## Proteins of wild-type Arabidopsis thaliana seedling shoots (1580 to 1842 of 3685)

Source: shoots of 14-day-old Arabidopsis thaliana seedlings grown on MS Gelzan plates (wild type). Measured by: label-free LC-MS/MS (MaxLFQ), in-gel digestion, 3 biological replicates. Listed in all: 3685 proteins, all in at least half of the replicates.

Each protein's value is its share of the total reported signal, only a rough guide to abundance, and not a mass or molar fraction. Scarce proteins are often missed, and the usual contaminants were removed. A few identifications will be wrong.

1580. RH6 (DEAD-box ATP-dependent RNA helicase 6) | 55 ppm
1581. RABG3C (Ras-related protein RABG3c) | 55 ppm
1582. EIF4B2 (Eukaryotic translation initiation factor 4B2) | 55 ppm
1583. PAB1 (Proteasome subunit alpha type-2-A) | 55 ppm
1584. BAG7 (BAG family molecular chaperone regulator 7) | 55 ppm
1585. AL7 (PHD finger protein ALFIN-LIKE 7) | 55 ppm
1586. FUC1 (Alpha-L-fucosidase 1) | 55 ppm
1587. PMI1 (Protein PLASTID MOVEMENT IMPAIRED 1) | 55 ppm
1588. FLN1 (Fructokinase-like 1, chloroplastic) | 55 ppm
1589. NAD-ME2 (NAD-dependent malic enzyme 2, mitochondrial) | 55 ppm
1590. At2g40600 (Appr-1-p processing enzyme family protein) | 55 ppm
1591. At2g22230 (3-hydroxyacyl-[acyl-carrier-protein] dehydratase) | 55 ppm
1592. AMC4 (Metacaspase-4) | 55 ppm
1593. At1g33040 (Nascent polypeptide-associated complex subunit alpha-like protein 5) | 55 ppm
1594. PURA1 (Transcription factor Pur-alpha 1) | 55 ppm
1595. IVD (Isovaleryl-CoA dehydrogenase, mitochondrial) | 55 ppm
1596. CTPA2 (Carboxyl-terminal-processing peptidase 2, chloroplastic) | 55 ppm
1597. GAL1 (Galactokinase) | 55 ppm
1598. PECT1 (Ethanolamine-phosphate cytidylyltransferase) | 54 ppm
1599. MRL1 (Pentatricopeptide repeat-containing protein MRL1, chloroplastic) | 54 ppm
1600. At1g22850 ((thale cress) hypothetical protein) | 54 ppm
1601. AP4M (AP-4 complex subunit mu) | 54 ppm
1602. G6PD5 (Glucose-6-phosphate 1-dehydrogenase 5, cytoplasmic) | 54 ppm
1603. PRXIIF (Peroxiredoxin-2F, mitochondrial) | 54 ppm
1604. TPC1 (Two pore calcium channel protein 1) | 54 ppm
1605. GH3.15 (Indole-3-acetic acid-amido synthetase GH3.15) | 54 ppm
1606. ABCI7 (Protein ABCI7, chloroplastic) | 54 ppm
1607. BSK7 (Serine/threonine-protein kinase BSK7) | 54 ppm
1608. STR10 (Rhodanese-like domain-containing protein 10) | 54 ppm
1609. CPK5 (Calcium-dependent protein kinase 5) | 54 ppm
1610. BFRUCT4 (Acid beta-fructofuranosidase 4, vacuolar) | 54 ppm
1611. At5g62140 (Uncharacterized protein At5g62140) | 54 ppm
1612. UBC36 (Ubiquitin-conjugating enzyme E2 36) | 53 ppm
1613. At3g62530 (Uncharacterized protein At3g62530) | 53 ppm
1614. CYP706A1 (cytochrome P450, family 706, subfamily A, polypeptide 1) | 53 ppm
1615. At4g28706 (PfkB-like carbohydrate kinase family protein) | 53 ppm
1616. GLUTRBP (Glutamyl-tRNA reductase-binding protein, chloroplastic) | 53 ppm
1617. ISE4 (Reptin, RVB2, RuvBL2, Tip49b) | 53 ppm
1618. HSP70-17 (Heat shock 70 kDa protein 17) | 53 ppm
1619. TDX (TPR repeat-containing thioredoxin TDX) | 53 ppm
1620. AHA3 (ATPase 3, plasma membrane-type) | 53 ppm
1621. P67 (Pentatricopeptide repeat-containing protein At4g16390, chloroplastic) | 53 ppm
1622. MMT1 (Methionine S-methyltransferase) | 53 ppm
1623. HSP90-3 (Heat shock protein 90-3) | 53 ppm
1624. SPS4 (Sucrose-phosphate synthase 4) | 53 ppm
1625. PRA1B1 (PRA1 family protein B1) | 53 ppm
1626. At1g47710 (Serpin-ZX) | 53 ppm
1627. At4g34920 (Phosphatidylinositol-specific phospholipase C X domain-containing protein) | 53 ppm
1628. At2g30170 (Probable protein phosphatase 2C 26) | 53 ppm
1629. GAMMACA3 (Gamma carbonic anhydrase 3, mitochondrial) | 53 ppm
1630. PSA3 (Photosystem I assembly factor PSA3, chloroplastic) | 53 ppm
1631. TPS8 (Probable alpha,alpha-trehalose-phosphate synthase [UDP-forming] 8) | 53 ppm
1632. NRP1 (NAP1-related protein 1) | 53 ppm
1633. SYNO (Asparagine--tRNA ligase, chloroplastic/mitochondrial) | 53 ppm
1634. At2g31390 (Probable fructokinase-1) | 53 ppm
1635. At2g03510 (Expressed protein) | 53 ppm
1636. At3g59020 (Importin beta-like SAD2 homolog) | 52 ppm
1637. ALDH10A9 (Aminoaldehyde dehydrogenase ALDH10A9, peroxisomal) | 52 ppm
1638. CAP1 (Cyclase-associated protein 1) | 52 ppm
1639. At2g47970 (NPL4-like protein 2) | 52 ppm
1640. At1g78915 (At1g78915) | 52 ppm
1641. MAGL16 | 52 ppm
1642. At3g22845 (Transmembrane emp24 domain-containing protein p24beta3) | 52 ppm
1643. At3g50270 (HXXXD-type acyl-transferase family protein) | 52 ppm
1644. BCA3 (Beta carbonic anhydrase 3) | 52 ppm
1645. RE (Protein RETICULATA, chloroplastic) | 52 ppm
1646. ACA4 (Calcium-transporting ATPase 4, plasma membrane-type) | 52 ppm
1647. FZL (Probable transmembrane GTPase FZO-like, chloroplastic) | 52 ppm
1648. ALDH5F1 (Succinate-semialdehyde dehydrogenase, mitochondrial) | 52 ppm
1649. UMK3 (UMP-CMP kinase 3) | 52 ppm
1650. AtNPC1-2 (Niemann-Pick disease type C1-2) | 52 ppm
1651. RABA4A (Ras-related protein RABA4a) | 52 ppm
1652. ACX4 (Acyl-coenzyme A oxidase 4, peroxisomal) | 52 ppm
1653. ALDH3I1 (Aldehyde dehydrogenase family 3 member I1, chloroplastic) | 52 ppm
1654. CYP97C1 (Carotene epsilon-monooxygenase, chloroplastic) | 52 ppm
1655. LACS2 (Long chain acyl-CoA synthetase 2) | 52 ppm
1656. NFD3 (Small ribosomal subunit protein uS11m) | 52 ppm
1657. PK (Pyridoxal kinase) | 51 ppm
1658. SCPL42 (Serine carboxypeptidase-like 42) | 51 ppm
1659. emb2742 (CTP synthase 2, embryo defective 2742) | 51 ppm
1660. SPP2 (Probable sucrose-phosphatase 2) | 51 ppm
1661. CRP1 (Pentatricopeptide repeat-containing protein At5g42310, chloroplastic) | 51 ppm
1662. HP30-2 (Chloroplastic import inner membrane translocase subunit HP30-2) | 51 ppm
1663. At3g09580 ((thale cress) hypothetical protein) | 51 ppm
1664. BSK1 (Serine/threonine-protein kinase BSK1) | 51 ppm
1665. At1g28350 (Tyrosine--tRNA ligase 2, cytoplasmic) | 51 ppm
1666. HDA19 (Histone deacetylase 19) | 51 ppm
1667. EXA1 (Protein ESSENTIAL FOR POTEXVIRUS ACCUMULATION 1) | 51 ppm
1668. LPAT1 (1-acyl-sn-glycerol-3-phosphate acyltransferase LPAT1, chloroplastic) | 51 ppm
1669. PRF1 (Profilin-1) | 51 ppm
1670. MES3 (Methylesterase 3) | 51 ppm
1671. At5g45170 (Haloacid dehalogenase-like hydrolase (HAD) superfamily protein) | 51 ppm
1672. GNAT8 (GCN5-related N-acetyltransferase 8) | 50 ppm
1673. DHQS (3-dehydroquinate synthase, chloroplastic) | 50 ppm
1674. CYP79F1 (Dihomomethionine N-hydroxylase) | 50 ppm
1675. ATTI6 (Defensin-like protein 197) | 50 ppm
1676. SEC3A (Exocyst complex component SEC3A) | 50 ppm
1677. At1g29700 ((thale cress) hypothetical protein) | 50 ppm
1678. RH26 (DEAD-box ATP-dependent RNA helicase 26) | 50 ppm
1679. BRR2C (DExH-box ATP-dependent RNA helicase DExH14) | 50 ppm
1680. CAR11 (Protein C2-DOMAIN ABA-RELATED 11) | 50 ppm
1681. UGGT (UDP-glucose:glycoprotein glucosyltransferase) | 50 ppm
1682. UGT72B1 (UDP-glycosyltransferase 72B1) | 50 ppm
1683. COX2 (Cytochrome c oxidase subunit 2) | 50 ppm
1684. At1g22410 (Phospho-2-dehydro-3-deoxyheptonate aldolase) | 50 ppm
1685. CYP71B6 (Cytochrome P450 71B6) | 50 ppm
1686. CYP97A3 (Protein LUTEIN DEFICIENT 5, chloroplastic) | 50 ppm
1687. PDS5A (Sister chromatid cohesion protein PDS5 homolog A) | 50 ppm
1688. RIN1 (RuvB-like protein 1) | 50 ppm
1689. At1g79010 (NADH dehydrogenase [ubiquinone] iron-sulfur protein 8-A, mitochondrial) | 50 ppm
1690. ISS1 (Aromatic aminotransferase ISS1) | 50 ppm
1691. CLD1 (CHLOROPHYLL DEPHYTYLASE1) | 50 ppm
1692. At1g78140 (Uncharacterized methyltransferase At1g78140, chloroplastic) | 50 ppm
1693. TMN12 (Transmembrane 9 superfamily member 12) | 50 ppm
1694. MAMYB (Transcription factor MAMYB) | 50 ppm
1695. PRP19B (Pre-mRNA-processing factor 19 homolog 2) | 49 ppm
1696. ndhJ (NAD(P)H-quinone oxidoreductase subunit J, chloroplastic) | 49 ppm
1697. HSP70-16 (Heat shock 70 kDa protein 16) | 49 ppm
1698. FER1 (Ferritin-1, chloroplastic) | 49 ppm
1699. RP1 (Pyruvate, phosphate dikinase regulatory protein 1, chloroplastic) | 49 ppm
1700. At4g24780 (Probable pectate lyase 18) | 49 ppm
1701. RRP6L2 (Protein RRP6-like 2) | 49 ppm
1702. PH1 (Pleckstrin homology domain-containing protein 1) | 49 ppm
1703. LIL3.2 (Light-harvesting complex-like protein 3 isotype 2, chloroplastic) | 49 ppm
1704. C1-FDX (mitochondrial complex I ferredoxin) | 49 ppm
1705. PCS1 (Glutathione gamma-glutamylcysteinyltransferase 1) | 49 ppm
1706. VLN4 (Villin-4) | 49 ppm
1707. RPS10B (Small ribosomal subunit protein eS10y) | 49 ppm
1708. CHL (Chloroplastic lipocalin) | 49 ppm
1709. At4g39150 (AT4g39150/T22F8_50) | 49 ppm
1710. SEC24B (Protein transport protein SEC24 B) | 49 ppm
1711. FPGS1 (Folylpolyglutamate synthase) | 48 ppm
1712. CXE5 (Probable carboxylesterase 5) | 48 ppm
1713. At3g11930 (UspA domain-containing protein) | 48 ppm
1714. ALDH3H1 (Aldehyde dehydrogenase family 3 member H1) | 48 ppm
1715. At1g75460 (ATP-dependent protease La (LON) domain protein) | 48 ppm
1716. ndhU (NAD(P)H-quinone oxidoreductase subunit U, chloroplastic) | 48 ppm
1717. PRS1 (Ribose-phosphate pyrophosphokinase 1, chloroplastic) | 48 ppm
1718. PAI2 (N-(5'-phosphoribosyl)anthranilate isomerase 2, chloroplastic) | 48 ppm
1719. PCP (PORCUPINE, Sm protein E1) | 48 ppm
1720. PYD1 (Dihydropyrimidine dehydrogenase (NADP(+)), chloroplastic) | 48 ppm
1721. FER (Receptor-like protein kinase FERONIA) | 48 ppm
1722. At3g11780 (MD-2-related lipid recognition domain-containing protein / ML domain-containing protein) | 48 ppm
1723. TIC214 (Protein TIC 214) | 48 ppm
1724. At4g13200 (Uncharacterized protein At4g13200, chloroplastic) | 48 ppm
1725. At3g02880 (Probable inactive receptor kinase At3g02880) | 48 ppm
1726. AIR3 (Subtilisin-like protease SBT5.3) | 48 ppm
1727. GLDH (L-galactono-1,4-lactone dehydrogenase, mitochondrial) | 48 ppm
1728. UBP1C (Oligouridylate-binding protein 1C) | 48 ppm
1729. RPS20 (Small ribosomal subunit protein bS20c) | 48 ppm
1730. SAC7 (Phosphoinositide phosphatase SAC7) | 48 ppm
1731. KEA1 (K(+) efflux antiporter 1, chloroplastic) | 48 ppm
1732. At4g28400 (Probable protein phosphatase 2C 58) | 48 ppm
1733. SEC5B (Exocyst complex component SEC5B) | 47 ppm
1734. CLPT1 (ATP-dependent Clp protease ATP-binding subunit CLPT1, chloroplastic) | 47 ppm
1735. GGAT2 (Glutamate--glyoxylate aminotransferase 2) | 47 ppm
1736. RCE1 (NEDD8-conjugating enzyme Ubc12) | 47 ppm
1737. FTIP4 (FT-interacting protein 4) | 47 ppm
1738. At4g02480 (Uncharacterized protein At4g02480) | 47 ppm
1739. At5g61510 (Probable quinone oxidoreductase) | 47 ppm
1740. XI-K (Myosin-17) | 47 ppm
1741. At2g26780 (ARM repeat superfamily protein) | 47 ppm
1742. TWD40-1 | 47 ppm
1743. At1g29470 (Probable methyltransferase PMT24) | 47 ppm
1744. JAL33 (Jacalin-related lectin 33) | 47 ppm
1745. MTX1 (Mitochondrial outer membrane import complex protein METAXIN) | 47 ppm
1746. DRP1C (Phragmoplastin DRP1C) | 47 ppm
1747. NHL3 (NDR1/HIN1-like protein 3) | 47 ppm
1748. At2g17340 (Damage-control phosphatase At2g17340) | 47 ppm
1749. EMB2768 (Tyrosine--tRNA ligase, chloroplastic/mitochondrial) | 47 ppm
1750. RH7 (DEAD-box ATP-dependent RNA helicase 7) | 47 ppm
1751. AHASS2 (Acetolactate synthase small subunit 2, chloroplastic) | 47 ppm
1752. DJA7 (DNA J protein A7) | 47 ppm
1753. LARP6B (La-related protein 6B) | 47 ppm
1754. DCD (Bifunctional D-cysteine desulfhydrase/1-aminocyclopropane-1-carboxylate deaminase, mitochondrial) | 47 ppm
1755. FHY (Bifunctional riboflavin kinase/FMN phosphatase) | 47 ppm
1756. UGT74D1 (UDP-glycosyltransferase 74D1) | 47 ppm
1757. At1g62020 (Coatomer subunit alpha-1) | 47 ppm
1758. At5g36230 (ARM repeat superfamily protein) | 47 ppm
1759. RAD23C (Ubiquitin receptor RAD23c) | 47 ppm
1760. At5g52840 (Probable NADH dehydrogenase [ubiquinone] 1 alpha subcomplex subunit 5, mitochondrial) | 46 ppm
1761. NADP-ME4 (NADP-dependent malic enzyme 4, chloroplastic) | 46 ppm
1762. At5g11810 (Uncharacterized protein) | 46 ppm
1763. PAO (Pheophorbide a oxygenase, chloroplastic) | 46 ppm
1764. At2g33220 (NADH dehydrogenase [ubiquinone] 1 alpha subcomplex subunit 13-B) | 46 ppm
1765. CRWN1 (Protein CROWDED NUCLEI 1) | 46 ppm
1766. SRRP1 (S1 RNA-binding ribosomal protein 1) | 46 ppm
1767. PSP (Phosphoserine phosphatase, chloroplastic) | 46 ppm
1768. LCYB (lycopene beta-cylcase) | 46 ppm
1769. ACX1 (Peroxisomal acyl-coenzyme A oxidase 1) | 46 ppm
1770. TIC20-II (Protein TIC 20-II, chloroplastic) | 46 ppm
1771. MFP2 (Peroxisomal fatty acid beta-oxidation multifunctional protein MFP2) | 46 ppm
1772. FLN2 (Fructokinase-like 2, chloroplastic) | 46 ppm
1773. PFK7 (ATP-dependent 6-phosphofructokinase 7) | 46 ppm
1774. PDX2 (Probable pyridoxal 5'-phosphate synthase subunit PDX2) | 46 ppm
1775. RABG3A (Ras-related protein RABG3a) | 46 ppm
1776. MRS2-11 (Magnesium transporter MRS2-11, chloroplastic) | 46 ppm
1777. EBM (Mannosylglycoprotein endo-beta-mannosidase) | 46 ppm
1778. RPS7B (Small ribosomal subunit protein eS7y) | 46 ppm
1779. HISN4 (Imidazole glycerol phosphate synthase hisHF, chloroplastic) | 46 ppm
1780. At5g11580 (Regulator of chromosome condensation (RCC1) family protein) | 46 ppm
1781. BGAL2 (Beta-galactosidase 2) | 46 ppm
1782. PAE11 (Pectin acetylesterase 11) | 45 ppm
1783. PTAC2 (Pentatricopeptide repeat-containing protein At1g74850, chloroplastic) | 45 ppm
1784. IQD32 (Protein IQ-DOMAIN 32) | 45 ppm
1785. SLP1 (stomatin-like protein 1) | 45 ppm
1786. OST1B (Dolichyl-diphosphooligosaccharide--protein glycosyltransferase subunit 1B) | 45 ppm
1787. sks4 (SKU5 similar 4) | 45 ppm
1788. RPL38A (Large ribosomal subunit protein eL38z/eL38y) | 45 ppm
1789. UGT78D1 (Flavonol-3-O-rhamnosyltransferase) | 45 ppm
1790. PAP2 (prolyl aminopeptidase 2) | 45 ppm
1791. LTO1 (Thiol-disulfide oxidoreductase LTO1) | 45 ppm
1792. NMD3 (Nonsense-Mediated mRNA Decay 3) | 45 ppm
1793. UGT71B1 (UDP-glycosyltransferase 71B1) | 45 ppm
1794. SOT11 (Cytosolic sulfotransferase 11) | 45 ppm
1795. RHD3 (Protein ROOT HAIR DEFECTIVE 3) | 45 ppm
1796. HOP1 (Hsp70-Hsp90 organizing protein 1) | 45 ppm
1797. LLP (Lectin-like protein) | 45 ppm
1798. ADF1 (Actin-depolymerizing factor 1) | 45 ppm
1799. At1g21670 ((thale cress) hypothetical protein) | 45 ppm
1800. At3g04600 (Tryptophan--tRNA ligase, cytoplasmic) | 45 ppm
1801. GPX1 (Phospholipid hydroperoxide glutathione peroxidase 1, chloroplastic) | 45 ppm
1802. AAE7 (Acetate/butyrate--CoA ligase AAE7, peroxisomal) | 45 ppm
1803. PRP8A (Pre-mRNA-processing-splicing factor 8A) | 45 ppm
1804. At5g47890 (NADH dehydrogenase [ubiquinone] 1 alpha subcomplex subunit 2) | 45 ppm
1805. At2g34040 (Apoptosis inhibitory protein 5 (API5)) | 45 ppm
1806. OVA1 (Methionine--tRNA ligase, chloroplastic/mitochondrial) | 45 ppm
1807. UGD4 (UDP-glucose 6-dehydrogenase 4) | 45 ppm
1808. NAA10 (N-terminal acetyltransferase A complex catalytic subunit NAA10) | 45 ppm
1809. CAS1 (Cycloartenol synthase) | 45 ppm
1810. At2g44210 (At2g44210/F4I1.2) | 45 ppm
1811. RAD23D (Ubiquitin receptor RAD23d) | 45 ppm
1812. GET3B (ATPase GET3B) | 45 ppm
1813. PP2AB1 (Serine/threonine protein phosphatase 2A 55 kDa regulatory subunit B alpha isoform) | 45 ppm
1814. SEC24C (Protein transport protein SEC24 C) | 45 ppm
1815. CuAOalpha2 (Amine oxidase [copper-containing] alpha 2, peroxisomal) | 45 ppm
1816. DAAT (D-amino-acid transaminase, chloroplastic) | 45 ppm
1817. RBGD2 (RNA-binding glycine-rich protein D2) | 45 ppm
1818. CAX1 (Vacuolar cation/proton exchanger 1) | 45 ppm
1819. ERDJ2A (DnaJ protein ERDJ2A) | 44 ppm
1820. SPK1 (Guanine nucleotide exchange factor SPIKE 1) | 44 ppm
1821. At1g65230 (Transmembrane protein, putative (DUF2358)) | 44 ppm
1822. INVE (Alkaline/neutral invertase E, chloroplastic) | 44 ppm
1823. FAP3 (Fatty-acid-binding protein 3, chloroplastic) | 44 ppm
1824. At5g66720 (Probable protein phosphatase 2C 80) | 44 ppm
1825. OST3B (Probable dolichyl-diphosphooligosaccharide--protein glycosyltransferase subunit 3B) | 44 ppm
1826. AGAL3 (Alpha-galactosidase 3) | 44 ppm
1827. At5g48960 (HAD-superfamily hydrolase, subfamily IG, 5'-nucleotidase) | 44 ppm
1828. EIF2B (Eukaryotic translation initiation factor 2 subunit beta) | 44 ppm
1829. At2g37500 (Arginine biosynthesis bifunctional protein ArgJ, chloroplastic) | 44 ppm
1830. IPS1 (Inositol-3-phosphate synthase isozyme 1) | 44 ppm
1831. GSTF7 (Glutathione S-transferase F7) | 44 ppm
1832. KIN14B (Kinesin-like protein KIN-14B) | 44 ppm
1833. At5g27470 (Serine--tRNA ligase, cytoplasmic) | 44 ppm
1834. ENODL19 (Early nodulin-like protein 19) | 44 ppm
1835. RPN7 (26S proteasome non-ATPase regulatory subunit 6 homolog) | 44 ppm
1836. LSF1 (Phosphoglucan phosphatase LSF1, chloroplastic) | 44 ppm
1837. OTU2 (OVARIAN TUMOR DOMAIN-containing deubiquitinating enzyme 2) | 44 ppm
1838. PTAC14 (Protein PLASTID TRANSCRIPTIONALLY ACTIVE 14) | 44 ppm
1839. At5g65840 (Thioredoxin superfamily protein) | 44 ppm
1840. PFP-BETA2 (Pyrophosphate--fructose 6-phosphate 1-phosphotransferase subunit beta 2) | 44 ppm
1841. PGIP1 (Polygalacturonase inhibitor 1) | 44 ppm
1842. At1g50380 (Prolyl endopeptidase) | 43 ppm